== Golgi phosphoprotein 3 homolog sauron (sau) in Drosophila melanogaster ==

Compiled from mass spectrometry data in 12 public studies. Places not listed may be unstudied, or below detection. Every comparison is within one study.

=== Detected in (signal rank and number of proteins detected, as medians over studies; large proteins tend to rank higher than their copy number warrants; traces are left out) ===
larva — rank 920 of 5000 (1 study)
embryo — rank 690 of 1600 (1 study)
prepupa — rank 1500 of 6900 (1 study)
midgut — rank 850 of 1900 (2 studies, 840 to 870)
male accessory gland — rank 920 of 1600 (1 study)
S2R+ cells — rank 1500 of 4200 (1 study)
testis — rank 2300 of 5700 (1 study)
whole body — rank 2200 of 4900 (2 studies, 1800 to 2600)
head — rank 2400 of 5300 (3 studies, 2100 to 2500)

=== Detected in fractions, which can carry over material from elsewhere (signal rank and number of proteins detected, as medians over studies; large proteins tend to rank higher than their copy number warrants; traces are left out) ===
L2-4 cells, membranes — rank 1100 of 3900 (1 study)